Title: 60S ribosomal protein L7a (LOC100775472) in Glycine max

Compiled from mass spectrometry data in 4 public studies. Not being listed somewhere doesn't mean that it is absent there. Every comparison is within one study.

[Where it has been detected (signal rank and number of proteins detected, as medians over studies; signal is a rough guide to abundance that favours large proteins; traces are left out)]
  tofu — #330 of 1300 (1 study)
  seed — #740 of 3500 (1 study)
  alternative protein food — #830 of 4300 (1 study)
  tempeh (microbial community with Glycine max) — #460 of 1100 (1 study)
  miso (microbial community with Glycine max) — #760 of 1200 (1 study)
  radicle — #2000 of 3100 (1 study)